Sus scrofa SEC23 interacting protein (SEC23IP) [F1S409]

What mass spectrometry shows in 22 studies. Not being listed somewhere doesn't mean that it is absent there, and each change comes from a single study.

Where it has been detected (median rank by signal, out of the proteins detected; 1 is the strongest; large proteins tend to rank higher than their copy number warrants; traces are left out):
endometrium  #540 of 5100 (1 study)
skeletal muscle  #570 of 3000 (1 study)
liver  #950 of 5600 (1 study)
pancreas  #1100 of 6500 (2 studies, 900 to 1300)
pancreatic ductal organoids  #1400 of 8300 (1 study)
granulosa cells  #1200 of 3700 (2 studies, 1000 to 1400)
anterior pituitary cells  #1600 of 6400 (1 study)
distal colon  #1200 of 3200 (1 study)
vocal fold  #1000 of 1600 (1 study)
proximal colon  #1500 of 3500 (1 study)
kidney  #1500 of 3300 (1 study)
airway leukocytes  #1300 of 2400 (1 study)
longissimus dorsi muscle  #1900 of 5100 (1 study)
lung  #1900 of 4600 (1 study)
lung lower lobe  #1600 of 3200 (1 study)
ileum  #1600 of 3300 (1 study)
lung  #1900 of 4200 (2 studies, 1500 to 2200)
cerebral cortex  #1900 of 4600 (1 study)
lung upper lobe  #1600 of 2900 (1 study)
caudate nucleus  #2100 of 5100 (1 study)
artery  #1400 of 2100 (1 study)
peripheral blood mononuclear cells  #1600 of 2800 (1 study)
IPEC-J2 cells  #1400 of 2000 (1 study)
left atrium  #2200 of 5200 (1 study)
right ventricle  #2200 of 5000 (1 study)
left ventricle  #2200 of 5000 (1 study)
duodenum  #1900 of 3500 (1 study)
stomach pylorus  #1800 of 3000 (1 study)
right atrium  #2400 of 5200 (1 study)
jejunum  #2000 of 3500 (1 study)